Toxoplasma gondii TGGT1_264660 – SAG-related sequence SRS44

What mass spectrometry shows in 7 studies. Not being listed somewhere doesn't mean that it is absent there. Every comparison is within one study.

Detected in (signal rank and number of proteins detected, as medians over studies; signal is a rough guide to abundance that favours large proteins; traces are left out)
  cultured cells — rank 200 of 2600 (1 study)
  tachyzoites — rank 330 of 4400 (3 studies, 190 to 2200)

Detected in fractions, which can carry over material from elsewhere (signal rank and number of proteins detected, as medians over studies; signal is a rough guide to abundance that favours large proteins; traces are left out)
  tachyzoites, secreted proteins — rank 91 of 610 (1 study)

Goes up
  Toxoplasma gondii infection vs uninfected [mitochondria enriched from cultured human cells]: quantified only in infected (n=3)

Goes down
  RNA-binding-deficient TgPRO mutant vs wild-type TgPRO, both at ambient 21% oxygen [Toxoplasma gondii tachyzoites (RH dKU80 background) complemented with TgPRO, grown in human fibroblasts and isolated]: 1.7x (n=3)